## SPTBN1, Spectrin beta chain in Felis catus [A0A2I2UGD2]

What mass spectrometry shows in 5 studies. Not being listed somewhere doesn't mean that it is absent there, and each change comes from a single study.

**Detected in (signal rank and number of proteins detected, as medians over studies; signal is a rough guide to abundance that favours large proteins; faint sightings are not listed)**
renal cortex [rank 5 of 2600 (1 study)]
renal medulla [rank 11 of 2400 (1 study)]
brain [rank 15 of 1300 (1 study)]
heart [rank 110 of 530 (1 study)]
connective tissue [rank 340 of 1800 (1 study)]
adipose tissue [rank 170 of 350 (1 study)]
oocytes [rank 1300 of 3200 (1 study)]